Homo sapiens Tubby-related protein 4 (TULP4)

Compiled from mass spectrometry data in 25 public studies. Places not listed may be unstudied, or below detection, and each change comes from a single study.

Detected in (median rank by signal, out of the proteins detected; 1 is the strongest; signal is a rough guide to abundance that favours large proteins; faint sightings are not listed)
* blastocyst	no. 1700 of 5800 (1 study)
* decidua	no. 960 of 1900 (1 study)
* pancreatic cancer cells	no. 1900 of 6300 (1 study)
* chorionic villi	no. 960 of 1500 (1 study)
* testis	no. 1200 of 2000 (1 study)
* LS180 cells	no. 4700 of 11000 (1 study)
* D283 Med cells	no. 5100 of 9600 (1 study)
* 1321N1 cells	no. 7300 of 11000 (1 study)
* Huh7 cells	no. 7500 of 11000 (1 study)

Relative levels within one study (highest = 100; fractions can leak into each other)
* HCC1419 cells 100, HCC1143 cells 76, T47D cells 72, MDA-MB-157 cells 63, down to HCC38 cells 54

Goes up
* MLN4924 (2 µM, 24 h) vs DMSO — human HEK293T cells — quantified only in MLN4924 24 h (n=3)
* Inflachromene (5 days) vs untreated — proliferative early-passage human IMR90 lung fibroblasts — quantified only in Inflachromene (n=3)
* day 2 vs day 0 of neuronal differentiation — H9 human embryonic stem cells differentiating into induced neurons by NGN2 induction — 1.4-fold (n=2)
* day 4 vs day 0 of neuronal differentiation — H9 human embryonic stem cells differentiating into induced neurons by NGN2 induction — 1.7-fold (n=2)
* day 6 vs day 0 of neuronal differentiation — H9 human embryonic stem cells differentiating into induced neurons by NGN2 induction — 2.1-fold (n=2)
* day 8 vs day 0 of neuronal differentiation — H9 human embryonic stem cells differentiating into induced neurons by NGN2 induction — 2.5-fold (n=2); this study has 2 more such comparisons
* day 7 of neuronal induction vs undifferentiated iPSCs — human iPSC-derived cells carrying doxycycline-inducible NGN2, cultured feeder-free — quantified only in Day 7 neurons (n=3)
* day 14 of neuronal induction vs undifferentiated iPSCs — human iPSC-derived cells carrying doxycycline-inducible NGN2, cultured feeder-free — quantified only in Day 14 neurons (n=3)
* day 10 of neuronal differentiation vs undifferentiated iPSCs — human KOLF2.1J iPSCs differentiated into neurons in culture — 4.4-fold (n=5)
* day 14 of neuronal differentiation vs undifferentiated iPSCs — human KOLF2.1J iPSCs differentiated into neurons in culture — 4.5-fold (n=5)
* day 21 of neuronal differentiation vs undifferentiated iPSCs — human KOLF2.1J iPSCs differentiated into neurons in culture — 4.2-fold (n=5)

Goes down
* influenza A virus infection (18 h) vs mock — human A549 cells — quantified only in mock (n=3)
* Sertoli cell only syndrome vs obstructive azoospermia with normal spermatogenesis — formalin-fixed paraffin-embedded testis biopsies from men with azoospermia — 18-fold (n=9)
* Sertoli cell only syndrome vs hypospermatogenesis — formalin-fixed paraffin-embedded testis biopsies from men with azoospermia — 3.8-fold (n=9)

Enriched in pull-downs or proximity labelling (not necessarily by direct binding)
* miniTurbo-NEDD4-1 proximity labeling vs miniTurbo alone — streptavidin pull-downs of biotinylated proteins from human T-REx Flp-In HEK293 cells expressing Flag-miniTurbo — quantified only in NEDD4-1 bait (n=2)
* PSMA4-miniTurbo pull-down vs miniTurbo-only control pull-down, both untreated — streptavidin pull-downs of biotinylated proteins from human HEK293 (Flp-In T-REx) cells expressing PSMA4-miniTurbo vs streptavidin pull-downs of biotinylated proteins from human HEK293 (Flp-In T-REx) cells expressing miniTurbo alone — 2-fold (n=4)
* FLAG-STREP-Elongin-C/MYC-Elongin-B pull-down vs FLAG-STREP empty vector pull-down — anti-FLAG/STREP affinity purifications from human HEK293T cells — quantified only in Elongin-C bait (n=3)

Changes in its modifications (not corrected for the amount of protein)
* S1343 phosphorylation (Q9NRJ4): 30 min anti-IgM stimulation vs unstimulated, both with DMSO solvent — human BL-2 Burkitt lymphoma cells — 1.8-fold higher (n=2)
* S1343 phosphorylation (Q9NRJ4): 10% serum (10 min) vs untreated — human BT-474 cells — 2-fold higher (n=4)
* S1343 phosphorylation (Q9NRJ4): 10% serum (10 min) vs untreated — human cardiac myocytes (HCM) in culture — 1.6-fold higher (n=4)
* S1343 phosphorylation (Q9NRJ4): 10% serum (10 min) vs untreated — human DLD-1 cells — 6-fold higher (n=4)
* S1343 phosphorylation (Q9NRJ4): 10% serum (10 min) vs untreated — human HaCaT cells — 9.6-fold higher (n=4)
* S1343 phosphorylation (Q9NRJ4): 10% serum (10 min) vs untreated — human HepG2 cells — 3.9-fold higher (n=4)
* S1343 phosphorylation (Q9NRJ4): 10% serum (10 min) vs untreated — human MIA PaCa-2 cells — 2.6-fold higher (n=4)
* S1343 phosphorylation (Q9NRJ4): 10% serum (10 min) vs untreated — human ML-1 cells — 2.8-fold higher (n=4)
* S1343 phosphorylation (Q9NRJ4): trametinib (1 µM, 2 h) vs DMSO — human WM239a melanoma cells stably expressing BRAF V600E — 3.7-fold lower (n=4)
* S1374 phosphorylation (Q9NRJ4): 10% serum (10 min) vs untreated — human BT-474 cells — 1.6-fold lower (n=4)
* S1374 phosphorylation (Q9NRJ4): 10% serum (10 min) vs untreated — human cardiac myocytes (HCM) in culture — 1.9-fold lower (n=4)
* S1374 phosphorylation (Q9NRJ4): 10% serum (10 min) vs untreated — human DLD-1 cells — 2.2-fold lower (n=4)
* S1374 phosphorylation (Q9NRJ4): MRTX1257 (24 h) vs DMSO — human NCI-H358 lung cancer cells — 1.4-fold higher (n=4)
* S1374 phosphorylation (Q9NRJ4): 10% serum (10 min) vs untreated — human HaCaT cells — 6.2-fold lower (n=4)
* S1374 phosphorylation (Q9NRJ4): Salmonella infection (30 min) vs uninfected — human HCT116 cells — 2-fold lower (n=3)
* S1374 phosphorylation (Q9NRJ4): Salmonella infection for 2 h vs 30 min — human HCT116 cells — 1.7-fold higher (n=3)
* S1374 phosphorylation (Q9NRJ4): 10% serum (10 min) vs untreated — human MIA PaCa-2 cells — 4.1-fold lower (n=4)
* S1374 phosphorylation (Q9NRJ4): 10% serum (10 min) vs untreated — human ML-1 cells — 2.7-fold lower (n=4)
* S1374 phosphorylation (Q9NRJ4): DYRK1B-SFB overexpression (doxycycline, 36 h) vs DYRK1B control line — human RPE1 epithelial cells — 1.9-fold lower (n=2)
* S1374 phosphorylation (Q9NRJ4): LB-100 (4 µM, 12 h) vs untreated — human SW-480 colorectal adenocarcinoma cells — 1.6-fold higher (n=4)
* S565 phosphorylation (Q9NRJ4): DYRK1B-SFB overexpression (doxycycline, 36 h) vs DYRK1B control line — human RPE1 epithelial cells — 1.5-fold higher (n=2)
* S577 phosphorylation (Q9NRJ4): vvDD-IL2 vaccinia virus infection vs mock — human PANC-1 pancreatic carcinoma cells — 1.4-fold lower (n=4)
* S577 phosphorylation (Q9NRJ4): trametinib (1 µM, 2 h) vs DMSO — human WM239a melanoma cells stably expressing BRAF V600E — 3.1-fold higher (n=4)